Rlf – RLF zinc finger in Rattus norvegicus

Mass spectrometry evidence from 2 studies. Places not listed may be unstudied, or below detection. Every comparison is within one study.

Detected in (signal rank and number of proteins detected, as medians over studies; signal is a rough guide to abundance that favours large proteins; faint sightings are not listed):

  heart primordium [rank 3700 of 7200 (1 study)]
  primitive heart tube [rank 4600 of 7100 (1 study)]

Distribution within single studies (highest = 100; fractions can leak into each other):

  fractions of INS-1E cells: nucleus 100, whole 12, membranes 7

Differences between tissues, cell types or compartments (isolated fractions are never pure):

  Rattus norvegicus INS-1E cells | nucleus vs total lysate | 8.1-fold higher (n=3)